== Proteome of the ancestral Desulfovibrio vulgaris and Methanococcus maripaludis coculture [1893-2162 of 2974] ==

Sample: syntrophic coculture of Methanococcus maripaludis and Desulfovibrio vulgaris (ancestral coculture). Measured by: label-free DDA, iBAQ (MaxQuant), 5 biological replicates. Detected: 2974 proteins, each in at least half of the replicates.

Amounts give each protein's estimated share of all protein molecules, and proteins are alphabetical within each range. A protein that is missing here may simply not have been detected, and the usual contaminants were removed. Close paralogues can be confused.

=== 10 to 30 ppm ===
symbol	protein	organism
aksF	2-oxosuberate synthase, last step	Methanococcus maripaludis
argH	Argininosuccinate lyase	Methanococcus maripaludis
aroQ	3-dehydroquinate dehydratase	Nitratidesulfovibrio vulgaris
atpB	ATP synthase subunit a	Nitratidesulfovibrio vulgaris
carA	Carbamoyl phosphate synthase small chain	Methanococcus maripaludis
cbiL	Precorrin-2 C-20 methyltransferase	Methanococcus maripaludis
cbiM	Putative cobalt transport protein CbiM	Methanococcus maripaludis
ccmF	Cytochrome c-type biogenesis protein CcmF	Nitratidesulfovibrio vulgaris
cdh	Acetyl-CoA decarbonylase/synthase complex subunit gamma	Methanococcus maripaludis
cdhD	Acetyl-CoA decarbonylase/synthase complex subunit delta	Methanococcus maripaludis
cls	Cardiolipin synthetase	Nitratidesulfovibrio vulgaris
cobO	Corrinoid adenosyltransferase	Nitratidesulfovibrio vulgaris
cofG	7,8-didemethyl-8-hydroxy-5-deazariboflavin synthase	Methanococcus maripaludis
cofH1	5-amino-6-(D-ribitylamino)uracil--L-tyrosine 4-hydroxyphenyl transferase 1	Methanococcus maripaludis
comD	Sulfopyruvate decarboxylase subunit alpha	Methanococcus maripaludis
comE	Sulfopyruvate decarboxylase subunit beta	Methanococcus maripaludis
csrA	Translational regulator CsrA	Nitratidesulfovibrio vulgaris
dut	Deoxyuridine 5-triphosphate nucleotidohydrolase	Nitratidesulfovibrio vulgaris
DVUA0076	ABC transporter, ATP-binding protein	Nitratidesulfovibrio vulgaris
DVUA0106	Type III secretion target, YopN family	Nitratidesulfovibrio vulgaris
DVUA0113	Type III secretion protein, YscD family	Nitratidesulfovibrio vulgaris
DVUA0118	Type III secretion protein, YopL family	Nitratidesulfovibrio vulgaris
DVUA0123	Anti-sigma factor antagonist	Nitratidesulfovibrio vulgaris
DVU_0012	HTH merR-type domain-containing protein	Nitratidesulfovibrio vulgaris
DVU_0031	AzlC family protein	Nitratidesulfovibrio vulgaris
DVU_0058	Efflux transporter, RND family, MFP subunit	Nitratidesulfovibrio vulgaris
DVU_0064	Outer membrane protein beta-barrel domain-containing protein	Nitratidesulfovibrio vulgaris
DVU_0069	AAA_27 domain-containing protein	Nitratidesulfovibrio vulgaris
DVU_0152	Phosphoenolpyruvate synthase	Nitratidesulfovibrio vulgaris
DVU_0159	Thioesterase family protein	Nitratidesulfovibrio vulgaris
DVU_0167	Oligopeptide/dipeptide ABC transporter, permease protein	Nitratidesulfovibrio vulgaris
DVU_0172	Iron-sulfur cluster-binding protein	Nitratidesulfovibrio vulgaris
DVU_0246	Phosphoenolpyruvate synthase	Nitratidesulfovibrio vulgaris
DVU_0257	Acetyltransferase, GNAT family	Nitratidesulfovibrio vulgaris
DVU_0260	Response regulator	Nitratidesulfovibrio vulgaris
DVU_0263	Acidic cytochrome c3	Nitratidesulfovibrio vulgaris
DVU_0269	Transcriptional regulator, rrf2 protein, putative	Nitratidesulfovibrio vulgaris
DVU_0290	Lipoprotein, putative	Nitratidesulfovibrio vulgaris
DVU_0298	PBS lyase HEAT domain protein repeat-containing protein	Nitratidesulfovibrio vulgaris
DVU_0355	Sensory box/GGDEF domain protein	Nitratidesulfovibrio vulgaris
DVU_0399	Tetratricopeptide repeat protein	Nitratidesulfovibrio vulgaris
DVU_0400	HSDR_N_2 domain-containing protein	Nitratidesulfovibrio vulgaris
DVU_0413	Potassium uptake protein, TrkH family	Nitratidesulfovibrio vulgaris
DVU_0478	Ser/Thr protein phosphatase family	Nitratidesulfovibrio vulgaris
DVU_0479	Non-specific serine/threonine protein kinase	Nitratidesulfovibrio vulgaris
DVU_0491	HDIG domain protein	Nitratidesulfovibrio vulgaris
DVU_0539	Sigma-54 dependent DNA-binding response regulator	Nitratidesulfovibrio vulgaris
DVU_0552	Glyco_trans_2-like domain-containing protein	Nitratidesulfovibrio vulgaris
DVU_0569	Transcriptional regulatory protein TyrR	Nitratidesulfovibrio vulgaris
DVU_0572	PilZ domain-containing protein	Nitratidesulfovibrio vulgaris
DVU_0578	Formate dehydrogenase accessory protein FdhD, putative	Nitratidesulfovibrio vulgaris
DVU_0583	Lipoprotein, putative	Nitratidesulfovibrio vulgaris
DVU_0584	Transposase, putative	Nitratidesulfovibrio vulgaris
DVU_0606	Transcriptional regulator, ArsR family/methyltransferase, UbiE/COQ5 family	Nitratidesulfovibrio vulgaris
DVU_0654	Peptidase, U32 family	Nitratidesulfovibrio vulgaris
DVU_0711	Uncharacterized protein	Nitratidesulfovibrio vulgaris
DVU_0721	Histidine kinase	Nitratidesulfovibrio vulgaris
DVU_0749	DNA-binding response regulator	Nitratidesulfovibrio vulgaris
DVU_0756	TPR domain protein	Nitratidesulfovibrio vulgaris
DVU_0786	Penicillin-binding protein	Nitratidesulfovibrio vulgaris
DVU_0815	AsmA family protein	Nitratidesulfovibrio vulgaris
DVU_0859	Yip1 domain-containing protein	Nitratidesulfovibrio vulgaris
DVU_0864	Glycoprotease family protein, putative	Nitratidesulfovibrio vulgaris
DVU_0888	Response regulator	Nitratidesulfovibrio vulgaris
DVU_0908	Iron-sulfur cluster-binding protein, putative	Nitratidesulfovibrio vulgaris
DVU_0924	Uncharacterized RNA methyltransferase DVU_0924	Nitratidesulfovibrio vulgaris
DVU_0940	GGDEF domain protein	Nitratidesulfovibrio vulgaris
DVU_0975	Uncharacterized protein	Nitratidesulfovibrio vulgaris
DVU_1035	Glucokinase, putative	Nitratidesulfovibrio vulgaris
DVU_1037	Mercuric reductase, putative	Nitratidesulfovibrio vulgaris
DVU_1045	Uncharacterized protein	Nitratidesulfovibrio vulgaris
DVU_1093	HAD-superfamily hydrolase, subfamily IA, variant 3	Nitratidesulfovibrio vulgaris
DVU_1097	ApbE family lipoprotein	Nitratidesulfovibrio vulgaris
DVU_1136	Host-nuclease inhibitor protein Gam, putative	Nitratidesulfovibrio vulgaris
DVU_1182	PAS domain-containing protein	Nitratidesulfovibrio vulgaris
DVU_1210	DUF177 domain-containing protein	Nitratidesulfovibrio vulgaris
DVU_1218	Thiamine_BP domain-containing protein	Nitratidesulfovibrio vulgaris
DVU_1251	Uncharacterized protein	Nitratidesulfovibrio vulgaris
DVU_1262	Twitching motility protein PilT	Nitratidesulfovibrio vulgaris
DVU_1266	Prepilin-type N-terminal cleavage/methylation domain-containing protein	Nitratidesulfovibrio vulgaris
DVU_1342	Cation ABC transporter, ATP-binding protein, putative	Nitratidesulfovibrio vulgaris
DVU_1371	HAD-superfamily hydrolase, subfamily IA	Nitratidesulfovibrio vulgaris
DVU_1387	Aminopeptidase domain protein	Nitratidesulfovibrio vulgaris
DVU_1390	Uncharacterized protein	Nitratidesulfovibrio vulgaris
DVU_1407	Radical SAM domain protein	Nitratidesulfovibrio vulgaris
DVU_1451	Response regulator	Nitratidesulfovibrio vulgaris
DVU_1465	CgeB family protein	Nitratidesulfovibrio vulgaris
DVU_1509	Transcriptional modulator of MazE/toxin, MazF	Nitratidesulfovibrio vulgaris
DVU_1519	Transcriptional regulator, putative	Nitratidesulfovibrio vulgaris
DVU_1531	Methyltransferase, putative	Nitratidesulfovibrio vulgaris
DVU_1549	Methyltransf_25 domain-containing protein	Nitratidesulfovibrio vulgaris
DVU_1592	Arginine N-succinyltransferase, beta subunit, putative	Nitratidesulfovibrio vulgaris
DVU_1606	Potassium uptake protein, TrkA family	Nitratidesulfovibrio vulgaris
DVU_1625	3-deoxy-D-manno-octulosonate 8-phosphate phosphatase KdsC	Nitratidesulfovibrio vulgaris
DVU_1630	PTS system, IIA component	Nitratidesulfovibrio vulgaris
DVU_1667	FtsK/SpoIIIE family protein	Nitratidesulfovibrio vulgaris
DVU_1673	Acyltransferase, putative	Nitratidesulfovibrio vulgaris
DVU_1683	Uncharacterized protein	Nitratidesulfovibrio vulgaris
DVU_1824	Hydrolase_4 domain-containing protein	Nitratidesulfovibrio vulgaris
DVU_1835	Biotin--acetyl-CoA-carboxylase ligase	Nitratidesulfovibrio vulgaris
DVU_1881	PhoH family protein	Nitratidesulfovibrio vulgaris
DVU_1882	HDIG domain protein	Nitratidesulfovibrio vulgaris
DVU_1942	DAK2 domain/degV family protein	Nitratidesulfovibrio vulgaris
DVU_2024	AAA ATPase	Nitratidesulfovibrio vulgaris
DVU_2058	HDIG domain protein	Nitratidesulfovibrio vulgaris
DVU_2075	ParA family protein	Nitratidesulfovibrio vulgaris
DVU_2139	Histone deacetylase family protein	Nitratidesulfovibrio vulgaris
DVU_2209	Methyltransferase small	Nitratidesulfovibrio vulgaris
DVU_2239	Glycosyl hydrolase, family 3	Nitratidesulfovibrio vulgaris
DVU_2261	DUF3880 domain-containing protein	Nitratidesulfovibrio vulgaris
DVU_2302	Glutathione-regulated potassium-efflux system protein KefB, putative	Nitratidesulfovibrio vulgaris
DVU_2307	C4-type zinc finger protein, DksA/TraR family	Nitratidesulfovibrio vulgaris
DVU_2323	Uncharacterized protein	Nitratidesulfovibrio vulgaris
DVU_2470	Membrane protein, putaive	Nitratidesulfovibrio vulgaris
DVU_2471	Oxidoreductase, selenocysteine-containing	Nitratidesulfovibrio vulgaris
DVU_2487	GAF domain-containing protein	Nitratidesulfovibrio vulgaris
DVU_2576	Oligopeptide ABC transporter, ATP-binding protein	Nitratidesulfovibrio vulgaris
DVU_2588	DNA-binding response regulator	Nitratidesulfovibrio vulgaris
DVU_2609	Chemotaxis MotB protein, putative	Nitratidesulfovibrio vulgaris
DVU_2637	HAMP domain protein	Nitratidesulfovibrio vulgaris
DVU_2650	Uncharacterized protein	Nitratidesulfovibrio vulgaris
DVU_2773	Membrane protein, putative	Nitratidesulfovibrio vulgaris
DVU_2788	Transcriptional regulator, ArsR family	Nitratidesulfovibrio vulgaris
DVU_2820	Amidohydrolase family protein	Nitratidesulfovibrio vulgaris
DVU_2894	Sigma-54 dependent transcriptional regulator	Nitratidesulfovibrio vulgaris
DVU_2934	Sigma-54 dependent transcriptional regulator/response regulator	Nitratidesulfovibrio vulgaris
DVU_2961	Nitro_FeMo-Co domain-containing protein	Nitratidesulfovibrio vulgaris
DVU_2964	Histidine kinase A domain protein	Nitratidesulfovibrio vulgaris
DVU_3005	Aminotransferase, DegT/DnrJ/EryC1/StrS family	Nitratidesulfovibrio vulgaris
DVU_3049	Hemerythrin family protein	Nitratidesulfovibrio vulgaris
DVU_3061	Histidine kinase	Nitratidesulfovibrio vulgaris
DVU_3062	Histidine kinase	Nitratidesulfovibrio vulgaris
DVU_3070	Putative pre-16S rRNA nuclease	Nitratidesulfovibrio vulgaris
DVU_3076	Thioredoxin domain-containing protein	Nitratidesulfovibrio vulgaris
DVU_3079	Glyoxalase family protein	Nitratidesulfovibrio vulgaris
DVU_3100	Biopolymer transport protein, ExbD/TolR family	Nitratidesulfovibrio vulgaris
DVU_3101	TonB protein, putative	Nitratidesulfovibrio vulgaris
DVU_3119	AMP-binding enzyme family protein	Nitratidesulfovibrio vulgaris
DVU_3139	Bacterial extracellular solute-binding protein, family 3	Nitratidesulfovibrio vulgaris
DVU_3158	VacJ lipoprotein, putative	Nitratidesulfovibrio vulgaris
DVU_3186	HTH merR-type domain-containing protein	Nitratidesulfovibrio vulgaris
DVU_3201	Uncharacterized protein	Nitratidesulfovibrio vulgaris
DVU_3214	Phosphoenolpyruvate synthase	Nitratidesulfovibrio vulgaris
DVU_3215	Response regulator	Nitratidesulfovibrio vulgaris
DVU_3221	Histidine kinase	Nitratidesulfovibrio vulgaris
DVU_3254	PDZ domain protein	Nitratidesulfovibrio vulgaris
DVU_3291	Glutamate synthase (NADPH)	Nitratidesulfovibrio vulgaris
DVU_3344	Tad domain-containing protein	Nitratidesulfovibrio vulgaris
DVU_3359	Uncharacterized protein	Nitratidesulfovibrio vulgaris
DVU_3361	ADP-heptose synthase, putative	Nitratidesulfovibrio vulgaris
DVU_3364	DUF116 domain-containing protein	Nitratidesulfovibrio vulgaris
DVU_3369	Conserved domain protein	Nitratidesulfovibrio vulgaris
flr	Flavoredoxin	Nitratidesulfovibrio vulgaris
folP	Dihydropteroate synthase	Nitratidesulfovibrio vulgaris
ftsE	Cell division ATP-binding protein FtsE	Nitratidesulfovibrio vulgaris
glnK2	Nitrogen regulatory protein P-II	Methanococcus maripaludis
gpmI	2,3-bisphosphoglycerate-independent phosphoglycerate mutase	Nitratidesulfovibrio vulgaris
hemB	Delta-aminolevulinic acid dehydratase	Methanococcus maripaludis
hemC	Probable porphobilinogen deaminase	Methanococcus maripaludis
hisB	Imidazoleglycerol-phosphate dehydratase	Nitratidesulfovibrio vulgaris
hisI	Phosphoribosyl-AMP cyclohydrolase	Methanococcus maripaludis
hynB1	Periplasmic [NiFe] hydrogenase small subunit 1	Nitratidesulfovibrio vulgaris
iciA	Chromosome initiation inhibitor	Nitratidesulfovibrio vulgaris
iorA2	Indolepyruvate oxidoreductase subunit IorA	Methanococcus maripaludis
leuS	Leucine--tRNA ligase	Methanococcus maripaludis
mfd	Transcription-repair-coupling factor	Nitratidesulfovibrio vulgaris
MMP0042	Uncharacterized protein	Methanococcus maripaludis
MMP0046	Uncharacterized protein	Methanococcus maripaludis
MMP0120	OB domain-containing protein	Methanococcus maripaludis
MMP0128	Kynurenine formamidase	Methanococcus maripaludis
MMP0134	Uncharacterized protein	Methanococcus maripaludis
MMP0186	YrdC-like domain-containing protein	Methanococcus maripaludis
MMP0211	DUF434 domain-containing protein	Methanococcus maripaludis
MMP0214	dITP/XTP pyrophosphatase	Methanococcus maripaludis
MMP0267	Conserved hypothetical archaeal protein	Methanococcus maripaludis
MMP0271	ATP binding putative nickel incorporation protein	Methanococcus maripaludis
MMP0281	Hypothetical nucleotide binding protein	Methanococcus maripaludis
MMP0285	Phosphoesterase, RecJ-like:TrkA-N:Phosphoesterase, DHHA1	Methanococcus maripaludis
MMP0291	Hydrogenase expression/formation protein related	Methanococcus maripaludis
MMP0293	Fructose-bisphosphate aldolase	Methanococcus maripaludis
MMP0302	Uncharacterized protein	Methanococcus maripaludis
MMP0303	Rubredoxin	Methanococcus maripaludis
MMP0331	HIT domain-containing protein	Methanococcus maripaludis
MMP0349	2-hydroxyglutaryl-CoA dehydratase (Component A) related protein	Methanococcus maripaludis
MMP0370	Uncharacterized protein	Methanococcus maripaludis
MMP0393	Phosphoesterase	Methanococcus maripaludis
MMP0419	Transporter	Methanococcus maripaludis
MMP0433	Putative flavodoxin	Methanococcus maripaludis
MMP0476	Addiction module RelE/StbE family toxin	Methanococcus maripaludis
MMP0477	Uncharacterized protein	Methanococcus maripaludis
MMP0526	Uncharacterized protein	Methanococcus maripaludis
MMP0531	HEPN domain-containing protein	Methanococcus maripaludis
MMP0536	CGGC domain-containing protein	Methanococcus maripaludis
MMP0622	ADP-ribosylglycohydrolase (DraG) homolog	Methanococcus maripaludis
MMP0638	Inhibitor_I42 domain-containing protein	Methanococcus maripaludis
MMP0677	DUF2124 domain-containing protein	Methanococcus maripaludis
MMP0719	Predicted transcriptional regluator	Methanococcus maripaludis
MMP0739	Asp/Glu racemase:Aspartate racemase	Methanococcus maripaludis
MMP0760	Uncharacterized protein	Methanococcus maripaludis
MMP0869	Cytidine/deoxycytidylate deaminase, zinc-binding region related protein	Methanococcus maripaludis
MMP0870	2-hydroxyacid dehydrogenase, D-isomer specific	Methanococcus maripaludis
MMP0883	Uncharacterized protein	Methanococcus maripaludis
MMP0912	Tautomerase related protein	Methanococcus maripaludis
MMP0979	Conserved archaeal protein	Methanococcus maripaludis
MMP1021	Uncharacterized protein	Methanococcus maripaludis
MMP1067	Uncharacterized iron-sulfur protein MMP1067	Methanococcus maripaludis
MMP1090	UDP-glucose 4-epimerase related	Methanococcus maripaludis
MMP1099	Phosphate-specific transport system accessory protein PhoU	Methanococcus maripaludis
MMP1117	YkgJ family cysteine cluster protein	Methanococcus maripaludis
MMP1120	Histidine kinase	Methanococcus maripaludis
MMP1164	Heavy-metal transport ATPase related protein	Methanococcus maripaludis
MMP1178	Iron transport Periplasmic binding protein	Methanococcus maripaludis
MMP1202	TsaA-like domain-containing protein	Methanococcus maripaludis
MMP1204	Metallopeptidase family M24:Xaa-Pro dipeptidase/Xaa-Pro aminopeptidase	Methanococcus maripaludis
MMP1231	Putative HAD family hydrolase, a	Methanococcus maripaludis
MMP1270	Orotidine 5-phosphate decarboxylase	Methanococcus maripaludis
MMP1337	Hydrogenase maturation protease, related	Methanococcus maripaludis
MMP1398	Uncharacterized metallohydrolase MMP1398	Methanococcus maripaludis
MMP1425	tRNA (cytidine(56)-2'-O)-methyltransferase	Methanococcus maripaludis
MMP1443	GTP1/OBG family:ATP/GTP-binding site motif A (P-loop):TGS domain:Small GTP-binding protein domain	Methanococcus maripaludis
MMP1447	Cro repressor family Helix-turn-helix motif containing protein	Methanococcus maripaludis
MMP1472	RNA-free ribonuclease P	Methanococcus maripaludis
MMP1489	Bifunctional NADP phosphatase/NAD kinase	Methanococcus maripaludis
MMP1516	Conserved hypothetical archaeal protein	Methanococcus maripaludis
MMP1595	ATP/GTP-binding site motif A (P-loop):PUA domain:Queuine/other tRNA-ribosyltransferase:Uncharacterized domain 2	Methanococcus maripaludis
MMP1688	Conserved hypothetical Archael protein	Methanococcus maripaludis
MMP1701	Amino acid-binding ACT	Methanococcus maripaludis
MMP1703	Conserved hypothetical archaeal protein	Methanococcus maripaludis
moaB	Molybdenum cofactor biosynthesis protein	Methanococcus maripaludis
mop	Aldehyde oxidoreductase	Nitratidesulfovibrio vulgaris
motA-2	Chemotaxis protein MotA	Nitratidesulfovibrio vulgaris
motA-3	Chemotaxis protein MotA	Nitratidesulfovibrio vulgaris
mtaP	Probable S-methyl-5-thioinosine phosphorylase	Methanococcus maripaludis
nadC	Quinolinate phosphoribosyltransferase [decarboxylating]	Nitratidesulfovibrio vulgaris
nadD	Probable nicotinate-nucleotide adenylyltransferase	Nitratidesulfovibrio vulgaris
ndk	Nucleoside diphosphate kinase	Nitratidesulfovibrio vulgaris
nnrE	Bifunctional NAD(P)H-hydrate repair enzyme	Methanococcus maripaludis
nth	Endonuclease III	Nitratidesulfovibrio vulgaris
pgk2	2-phosphoglycerate kinase	Methanococcus maripaludis
pheA	Prephenate dehydratase	Methanococcus maripaludis
pheT	Phenylalanine--tRNA ligase beta subunit	Methanococcus maripaludis
porF	Ferredoxin	Methanococcus maripaludis
prmA	Ribosomal protein L11 methyltransferase	Nitratidesulfovibrio vulgaris
ptsI	Phosphoenolpyruvate-protein phosphotransferase	Nitratidesulfovibrio vulgaris
purL	Phosphoribosylformylglycinamidine synthase subunit PurL	Methanococcus maripaludis
pyrB	Aspartate carbamoyltransferase catalytic subunit	Methanococcus maripaludis
pyrD	Dihydroorotate dehydrogenase	Methanococcus maripaludis
pyrI	Aspartate carbamoyltransferase regulatory chain	Methanococcus maripaludis
Q72G59	chromosomal replication initiator protein DnaA	Nitratidesulfovibrio vulgaris
queA	S-adenosylmethionine:tRNA ribosyltransferase-isomerase	Nitratidesulfovibrio vulgaris
queC	7-cyano-7-deazaguanine synthase	Nitratidesulfovibrio vulgaris
relA	GTP pyrophosphokinase	Nitratidesulfovibrio vulgaris
ribD	Riboflavin biosynthesis protein RibD	Nitratidesulfovibrio vulgaris
ribF	Riboflavin biosynthesis protein	Nitratidesulfovibrio vulgaris
rimM	Ribosome maturation factor RimM	Nitratidesulfovibrio vulgaris
rlpA	Endolytic peptidoglycan transglycosylase RlpA	Nitratidesulfovibrio vulgaris
rnc	Ribonuclease 3	Nitratidesulfovibrio vulgaris
rnj	Ribonuclease J	Methanococcus maripaludis
rnp3	Ribonuclease P protein component 3	Methanococcus maripaludis
rsmG	Ribosomal RNA small subunit methyltransferase G	Nitratidesulfovibrio vulgaris
serB	O-phosphoserine phosphohydrolase	Methanococcus maripaludis
topA	DNA topoisomerase 1	Methanococcus maripaludis
trmH	tRNA (guanosine(18)-2-O)-methyltransferase	Nitratidesulfovibrio vulgaris
trmY	tRNA (pseudouridine(54)-N(1))-methyltransferase	Methanococcus maripaludis
trpD	Anthranilate phosphoribosyltransferase	Methanococcus maripaludis
truB	tRNA pseudouridine synthase B	Nitratidesulfovibrio vulgaris
truB	Probable tRNA pseudouridine synthase B	Methanococcus maripaludis
tyrS	Tyrosine--tRNA ligase	Methanococcus maripaludis
uvrA	Excinuclease ABC, A subunit	Nitratidesulfovibrio vulgaris
uvrA	UvrABC system protein A	Methanococcus maripaludis